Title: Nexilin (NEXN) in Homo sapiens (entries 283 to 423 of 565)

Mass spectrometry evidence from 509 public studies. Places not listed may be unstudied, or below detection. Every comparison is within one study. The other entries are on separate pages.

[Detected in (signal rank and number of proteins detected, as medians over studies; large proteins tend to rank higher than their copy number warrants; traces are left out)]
- neural stem cells  no. 5200 of 8400 (2 studies, 4600 to 5800)
- Calu-3 cells (Homo sapiens with Severe acute respiratory syndrome coronavirus 2)  no. 4900 of 7400 (1 study)
- NALM-6 cells  no. 5200 of 8100 (1 study)
- iPSC-derived neural cells  no. 5400 of 8300 (1 study)
- H441 cells  no. 5200 of 7700 (2 studies, 5100 to 5300)
- endothelial colony forming cells  no. 5400 of 8300 (1 study)
- brain endothelial cells  no. 5500 of 8500 (1 study)
- MEL202 R625G-DEG cells  no. 5400 of 7900 (1 study)
- HMy2.C1R cells  no. 5400 of 7700 (1 study)
- lung endothelial cells  no. 5700 of 8500 (1 study)
- cardiac endothelial cells  no. 5800 of 8400 (1 study)
- head and neck squamous cell carcinoma tumor  no. 6200 of 9200 (1 study)
- Merkel cell carcinoma xenograft tumor (Homo sapiens with Mus musculus)  no. 7100 of 11000 (1 study)
- SK-MEL-28 cells  no. 7200 of 11000 (1 study)
- HCT116 cells  no. 7400 of 11000 (1 study)

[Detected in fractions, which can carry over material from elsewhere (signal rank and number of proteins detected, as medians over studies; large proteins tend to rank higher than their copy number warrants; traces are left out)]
- aorta, anion exchange early peak  no. 61 of 1200 (1 study)
- blood serum, peptide fraction  no. 25 of 140 (1 study)
- iPSC-derived cardiac fibroblast matrix, decellularized extracellular matrix  no. 200 of 5700 (1 study)
- fibroblasts, nucleus  no. 230 of 6600 (1 study)
- fibroblasts, nucleus (Homo sapiens with Murine respirovirus)  no. 260 of 6600 (1 study)
- myotubes, culture medium  no. 190 of 2500 (1 study)
- platelets, secretome  no. 180 of 1900 (1 study)
- foreskin fibroblasts, nucleus  no. 320 of 4500 (1 study)
- engineered vascular tissue, ECM-enriched extract (guanidine)  no. 450 of 7800 (1 study)
- hemodialysis filter membrane eluate, eluate  no. 170 of 1000 (1 study)
- fibroblasts, organelles (Homo sapiens with Murine respirovirus)  no. 450 of 6700 (1 study)
- CD4+ T cells, cell surface  no. 130 of 420 (1 study)
- blood plasma, extracellular vesicles  no. 320 of 2700 (2 studies, 300 to 330)
- aorta, anion exchange late peak  no. 220 of 1200 (1 study)
- aorta, whole extract  no. 250 of 1200 (1 study)
- fibroblasts, organelles  no. 610 of 6700 (1 study)
- stomach, ultrafiltrate below 10 kDa  no. 340 of 1700 (1 study)
- Huh7 cells, nucleus  no. 630 of 4200 (1 study)
- U2OS cells, chromatin  no. 750 of 3600 (2 studies, 520 to 980)
- fibroblasts, cytosol  no. 1000 of 6100 (1 study)
- PC-3 cells, membranes  no. 930 of 4600 (1 study)
- U2OS cells, microtubule-enriched residue  no. 760 of 2800 (1 study)
- fibroblasts, cytosol (Homo sapiens with Murine respirovirus)  no. 1100 of 5900 (1 study)
- HEK293T cells, microsomes  no. 1300 of 6400 (1 study)
- MDA-MB-231 cells, nucleus  no. 1100 of 4600 (1 study)
- cancer-associated fibroblasts, culture medium  no. 1100 of 4100 (1 study)
- IMR-90 cells, insoluble fraction  no. 1400 of 7300 (1 study)
- RPE1 cells, chromatin  no. 1200 of 4600 (1 study)
- glioblastoma cells, mitochondria-associated membranes  no. 1500 of 7500 (1 study)
- cerebral cortex, microvessels  no. 1500 of 6100 (1 study)
- A549 cells, early endosomes (Homo sapiens with Influenza A virus)  no. 1800 of 7400 (1 study)

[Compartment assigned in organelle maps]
- mitochondrion (UniProt gives cytoplasm and cytoskeleton)  U2OS cells, A549 cells

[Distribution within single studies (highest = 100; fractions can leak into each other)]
- pleura cancer cell lines 100, soft tissue cancer cell lines 95, kidney cancer cell lines 70, central nervous system cancer cell lines 69, down to biliary tract cancer cell lines 6
- hCMEC/D3 cells plasma membrane 100, hCMEC/D3 cells crude membranes 79, HBMEC/ciB cells plasma membrane 10, HBMEC/ciB cells crude membranes 9
- HCC1937 cells 100, BT-549 cells 49, HCC1187 cells 44, HCC70 cells 22, down to SK-BR-3 cells 14
- CAL-51 cells 100, MDA-MB-157 cells 83, HCC38 cells 53, SUM149PT cells 51, down to T47D cells 16
- MDA-MB-231 cells 100, HCC1937 cells 69, MDA-MB-468 cells 43, BT-549 cells 23, down to HCC2157 cells 18
- hepatic stellate cells 100, liver sinusoidal endothelial cells 6
- foreskin fibroblasts 100, embryoid bodies 17, induced pluripotent stem cells 12
- foreskin fibroblasts 100, embryoid bodies 39, embryonic stem cells 26
- foreskin fibroblasts 100, embryoid bodies 27, embryonic stem cells 21
- ACHN cells 100, A-498 cells 48, Caki-2 cells 21
- RPMI-7951 cells 100, SK-MEL-1 cells 62, SK-MEL-3 cells 35, SH-4 cells 27, down to G-361 cells 10
- 380 cells 100, MOLT-4 cells 91, CCRF-CEM cells 80, HAL-01 cells 78, down to MN-60 cells 16
- iPSC-derived endothelial cells 100, HUVEC 8, induced pluripotent stem cells 5
- RPE1 cells 100, U2OS cells 37, HEK293T cells 5, HCT116 cells 2
- HLE cells 100, SNU-387 cells 65, SNU-182 cells 63, HLF cells 56, down to HepG2 cells 2
- SK-MEL-147 cells 100, LPS141 cells 60, BLM cells 42, NCI-H1975 cells 21, down to Jurkat cells 4
- cancer-associated fibroblasts culture medium 100, lung cancer cell lines culture medium 25, colorectal cancer cell lines culture medium 15, pancreatic cancer cell lines culture medium 13
- PANC-1 cells 100, SW1990 cells 21, MIA PaCa-2 cells 11
- HLE cells 100, SNU-387 cells 64, SNU-182 cells 63, HLF cells 56, down to HepG2 cells 2
- GIN31 cells 100, astrocytes 55, GIN8 cells 18, GIN28 cells 14
- GIN31 cells membranes 100, astrocytes membranes 97, GIN8 cells membranes 69, GIN28 cells membranes 46
- pancreatic stellate cells 100, PANC-1 and stellate cell co-culture 16, PANC-1 cells 1
- pancreatic stellate cells 100, PANC-1 and stellate cell co-culture 13
- KURAMOCHI cells 100, ES-2 cells 76, SK-OV-3 cells 38, JHOC-5 cells 35, down to CaOV3 cells 28
- fractions of neural stem cells: nucleus 100, cytosol 48, whole 43
- fractions of HEK293T cells: microsomes 100, REEP5-positive ER membrane vesicles 30, whole 29
- fractions of HEK293T cells: microsomes 100, whole 43, SEC61b-positive ER membrane vesicles 34
- fractions of aorta: anion exchange early peak 100, anion exchange late peak 9, whole extract 7
- fractions of aorta: anion exchange late peak 100, whole extract 93, heparin cation exchange peak 9

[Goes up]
- ITM2B knockdown vs control, in migrasomes purified from human 786-O renal carcinoma cells: 1.7-fold (n=3)
- gemcitabine (20 nM, 24 h) vs untreated, in human A375 melanoma cells: 1.8-fold (n=3)
- osteogenic induction for 14 days vs growth medium (day 0), mock control cells, in human ASC/TERT1 adipose-derived mesenchymal stem cells carrying an empty vector: 4.6-fold (n=3)
- osteogenic induction for 14 days vs growth medium (day 0), control shRNA cells, in human ASC/TERT1 adipose-derived mesenchymal stem cells carrying a control shRNA vector: 4.9-fold (n=3)
- COVID-19 patients vs healthy controls, in high-abundance-protein-depleted serum from adult humans: 1.5-fold (n=7)
- adipogenic differentiation (14 days) vs undifferentiated, in human bone marrow-derived mesenchymal stromal cells expanded in culture: 2.5-fold (n=5)
- colorectal cancer vs adenoma, in colorectal carcinoma tissue vs colorectal adenoma tissue: 1.9-fold (n=30)
- Plasmax vs DMEM culture medium, in human CRL-1620 brain cancer cells: quantified only in Plasmax (n=3)
- STM METTL3 inhibitor vs DMSO, in cultured human cells: 1.4-fold (n=4)
- embryoid bodies vs iPSCs, in embryoid bodies differentiated from human hi12 iPSCs vs human hi12 induced pluripotent stem cells: 1.4-fold (n=3)
- embryoid body differentiation vs undifferentiated stem cells, in embryoid bodies differentiated from human H9 embryonic stem cells vs human H9 embryonic stem cells: 1.5-fold (n=3)
- doxycycline-induced EWSR1-ERG knockdown vs untreated, in human EW-3 Ewing sarcoma cells with doxycycline-inducible EWSR1-ERG shRNA: 1.8-fold (n=3)
- gefitinib-resistant HCC827/GR vs parental HCC827, in human HCC827 lung adenocarcinoma cells: 2-fold (n=3)
- COX6B1 knockout vs wild type, in human HEK293 cells: 2.7-fold (n=3)
- ATP5F1B knockout vs wild type, in human HEK293 cells: 5.6-fold (n=3)
- SDHA knockout vs control, in human HEK293 cells: 7.5-fold (n=3)
- hypoxia (1% O2, 1 week) vs normoxia (21% O2), in human HEK293 wild-type cells: 2.4-fold (n=3)
- NDUFAF1 knockout vs wild type, in human HEK293T cells: 1.8-fold (n=3)
- NDUFS2 knockout vs wild type, in human HEK293T cells: 1.5-fold (n=3)
- ionizing radiation-induced senescence vs proliferating cells, in human hTERT RPE-1 retinal pigment epithelial cells: 2.7-fold (n=4)
- replicative senescent vs proliferative, in NP-40-soluble fraction of human IMR90 lung fibroblasts: 1.7-fold (n=4)
- induced hepatocytes vs iPSCs, both control, in induced hepatocytes differentiated from human iPSCs in culture vs human induced pluripotent stem cells: quantified only in iHep control (n=5)
- day 1 vs day 0 of neuronal differentiation, in H9 human embryonic stem cells differentiating into induced neurons by NGN2 induction: 2.2-fold (n=2)
- day 2 vs day 0 of neuronal differentiation, in H9 human embryonic stem cells differentiating into induced neurons by NGN2 induction: 3.4-fold (n=2)
- day 4 vs day 0 of neuronal differentiation, in H9 human embryonic stem cells differentiating into induced neurons by NGN2 induction: 4.9-fold (n=2)
- day 6 vs day 0 of neuronal differentiation, in H9 human embryonic stem cells differentiating into induced neurons by NGN2 induction: 4.1-fold (n=2); this study has 3 more such comparisons
- pro-fibrotic conditions (no bFGF, higher seeding density) vs control (bFGF), in decellularized extracellular matrix deposited by iPSC-derived cardiac fibroblasts: 3-fold (n=3)
- day 60 vs day 5 of maturation, wild type, in human iPSC-derived cardiomyocytes: 13-fold (n=3)
- day 60 vs day 5 of maturation, cTnC D65A mutant, in human iPSC-derived cardiomyocytes: 17-fold (n=3)
- iPSC-derived endothelial cells (day 21) vs undifferentiated iPSCs, in human iPSC-derived endothelial cells vs human induced pluripotent stem cells: 21-fold (n=3)
- passage 0 vs day 17 of differentiation, in human induced pluripotent stem cells differentiated into keratinocytes in culture: 2.6-fold (n=5)
- day 13 of differentiation vs day 0 iPSCs, in human Ff-I01 iPSCs differentiated into hepatocyte-like cells in 2D culture: 1.9-fold (n=3)
- day 17 of differentiation vs day 0 iPSCs, in human Ff-I01 iPSCs differentiated into hepatocyte-like cells in 2D culture: 4.7-fold (n=2)
- day 21 of differentiation vs day 0 iPSCs, in human Ff-I01 iPSCs differentiated into hepatocyte-like cells in 2D culture: 3.1-fold (n=3)
- chronic BRAF-inhibitor resistant vs parental, both DMSO-treated, in human K029A melanoma cells: 5.7-fold (n=3)
- pitavastatin plus GGPP vs pitavastatin alone, in BRAF-inhibitor resistant cells, in human K029A melanoma cells: 1.4-fold (n=3)
- differentiation day 3 (72 h) vs proliferating myoblasts (day -1), in immortalized human KM155C25 skeletal muscle satellite cells: 1.5-fold (n=3)
- differentiation day 4 (96 h) vs proliferating myoblasts (day -1), in immortalized human KM155C25 skeletal muscle satellite cells: 1.9-fold (n=3)
- severe alcohol-related hepatitis vs healthy liver, in RIPA-soluble protein fraction of human liver tissue: 2.7-fold (n=11)
- TGF-β1 (10 days) vs untreated, in human MCF10A cells: 2.1-fold (n=2)
- palbociclib (7 days) vs DMSO, in serum-containing medium, in human MDA-MB-231 breast cancer cells: 1.4-fold (n=2)
- palbociclib (7 days) vs DMSO, serum-free medium for the last 24 h, in human MDA-MB-231 breast cancer cells: 1.4-fold (n=3)
- PMA (96 h) vs untreated, in human MO3.13 oligodendroglial cell line: 3.5-fold (n=3)
- differentiation medium vs proliferation medium, in immortalized human skeletal muscle cells (7304.1 line) in differentiation medium vs immortalized human skeletal muscle cells (7304.1 line) in proliferation medium: 1.7-fold (n=3)
- day 10 vs day 1 of differentiation, without IGF1, in primary human myotubes differentiated in culture from skeletal muscle myoblasts in serum-free medium: 1.7-fold (n=4)
- day 10 vs day 1 of differentiation, with IGF1, in primary human myotubes differentiated in culture from skeletal muscle myoblasts in serum-free medium: 1.5-fold (n=4)
- IFN-γ (24 h) vs no IFN-γ, both with negative control siRNA, in human NCI-H1944 lung adenocarcinoma cells: 5.2-fold (n=3)
- IFN-γ (48 h) vs no IFN-γ, both with negative control siRNA, in human NCI-H1944 lung adenocarcinoma cells: 4.9-fold (n=3)
- IFN-γ (24 h) vs no IFN-γ, both with PTP4A1 siRNA, in human NCI-H1944 lung adenocarcinoma cells: 5.9-fold (n=3)
- IFN-γ (48 h) vs no IFN-γ, both with PTP4A1 siRNA, in human NCI-H1944 lung adenocarcinoma cells: 5.4-fold (n=3)
- MEK inhibitor (72 h) vs DMSO, in human high-grade serous ovarian cancer cells: 2.1-fold (n=3)
- 5 uM brequinar (24 h) vs DMSO, in human PaTu-8988T pancreatic cancer cells: 1.3-fold (n=3)
- PC3 prostate cancer cells vs benign RWPE-1 cells, both in MEM, in human PC3 prostate cancer cells vs human RWPE-1 benign prostate epithelial cells: quantified only in PC3 (n=3)
- 12 h after enzymatic dissociation vs undissociated monolayer, in human induced pluripotent stem cell-derived retinal pigment epithelium monolayers: 1.4-fold (n=3)
- 48 h after enzymatic dissociation vs undissociated monolayer, in human induced pluripotent stem cell-derived retinal pigment epithelium monolayers: 1.4-fold (n=3)
- HFrEF with right ventricular dysfunction vs non-failing donor hearts, in right ventricular myocardium of human hearts: 2.1-fold (n=10)
- palbociclib 6 days vs 2 days, in human RPE1 cells arrested in G1 with palbociclib: 1.3-fold (n=3)
- heterozygous USP7 knockout vs wild type, undifferentiated, in human SH-SY5Y neuroblastoma cells: 1.8-fold (n=3)
- FT671 vs DMSO, undifferentiated, in human SH-SY5Y neuroblastoma cells: 2.5-fold (n=3)
- interferon alpha (10 ng/mL, 16 h) vs untreated, in human THP-1 monocytic cells: 1.9-fold (n=3)
- 40 nM bis-HTE-dd-cGAMP for 18 h vs untreated, in human THP-1 monocytic cells: 2.7-fold (n=4)
- temozolomide for 6 days vs untreated, in human U251 glioblastoma cells under continuous temozolomide treatment: 1.9-fold (n=5)
- temozolomide for 10 days vs untreated, in human U251 glioblastoma cells under continuous temozolomide treatment: 2.2-fold (n=5)
- temozolomide for 21 days vs untreated, in human U251 glioblastoma cells under continuous temozolomide treatment: 1.7-fold (n=5)
- reconditioning with whole blood vs decellularized, in tissue-engineered human veins: 1.5-fold (n=15)